## PFDN2, Prefoldin subunit 2, Bos taurus [A1A4P5]

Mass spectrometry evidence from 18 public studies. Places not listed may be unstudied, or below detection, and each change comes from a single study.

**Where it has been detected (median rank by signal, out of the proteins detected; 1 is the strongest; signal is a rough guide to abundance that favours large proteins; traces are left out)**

• testis; no. 730 of 4400 (1 study)
• rumen wall; no. 300 of 560 (1 study)
• oocytes; no. 380 of 560 (1 study)
• submandibular gland; no. 970 of 3100 (1 study)
• skeletal muscle; no. 600 of 940 (1 study)
• corpus luteum; no. 840 of 1700 (1 study)
• cumulus cells; no. 980 of 2100 (1 study)
• 8-12 cell embryo; no. 850 of 1600 (1 study)
• MDBK cells; no. 1300 of 3100 (1 study)
• blastocyst; no. 1100 of 2200 (2 studies, 890 to 1300)
• MDBK cells (Bos taurus with Caprine alphaherpesvirus 1); no. 1300 of 3100 (1 study)
• 4-6 cell embryo; no. 1000 of 1600 (1 study)
• embryo; no. 1100 of 1700 (1 study)
• anterior pituitary; no. 1700 of 3800 (1 study)
• kidney; no. 2200 of 5200 (1 study)
• rumen epithelium; no. 1900 of 3000 (1 study)
• arcuate nucleus; no. 2400 of 4300 (1 study)

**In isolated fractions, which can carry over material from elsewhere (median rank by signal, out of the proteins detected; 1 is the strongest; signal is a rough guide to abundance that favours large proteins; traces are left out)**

• oviduct, decellularized extracellular matrix; no. 170 of 2500 (1 study)
• endometrium, decellularized extracellular matrix; no. 180 of 1900 (1 study)
• ovarian cortex, decellularized extracellular matrix; no. 200 of 1900 (1 study)
• ovarian medulla, decellularized extracellular matrix; no. 260 of 2200 (1 study)

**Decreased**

• conventional differentiation medium vs undifferentiated myoblasts in myoblast medium, in primary bovine myoblast lines derived from skeletal muscle and expanded in culture: 2.2x (n=2)

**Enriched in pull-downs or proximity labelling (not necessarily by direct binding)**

• anti-alpha4s pull-down vs OX8 control antibody pull-down, in immunoprecipitates from bovine testis: 4.3x (n=4)